## U6 small nuclear RNA (adenine-(43)-N(6))-methyltransferase (METTL16) in Chlorocebus sabaeus [A0A0D9RMS5]

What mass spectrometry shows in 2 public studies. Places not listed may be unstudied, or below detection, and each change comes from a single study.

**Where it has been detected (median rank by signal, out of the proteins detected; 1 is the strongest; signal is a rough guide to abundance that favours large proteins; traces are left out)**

  COS-7 cells  #1900 of 7900 (1 study)
  Vero E6 cells (Chlorocebus sabaeus with Severe acute respiratory syndrome coronavirus 2)  #2300 of 4300 (1 study)
  Vero E6 cells  #2600 of 4000 (1 study)